# trpS Tryptophan--tRNA ligase, Streptococcus pyogenes [P0DG60]

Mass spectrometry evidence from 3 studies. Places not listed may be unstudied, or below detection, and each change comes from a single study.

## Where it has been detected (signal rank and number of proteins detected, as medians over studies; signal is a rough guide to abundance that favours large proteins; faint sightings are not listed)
- cultured cells — no. 310 of 1200 (2 studies, 260 to 370)

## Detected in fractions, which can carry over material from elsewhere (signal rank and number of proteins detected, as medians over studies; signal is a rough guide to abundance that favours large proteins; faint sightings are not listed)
- cultured cells, extracellular vesicles — no. 200 of 650 (1 study)

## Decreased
- clpX deletion vs wild type [Streptococcus pyogenes MGAS10870 (emm3) cultures grown in THY broth to exponential phase]: 2.4x (n=3)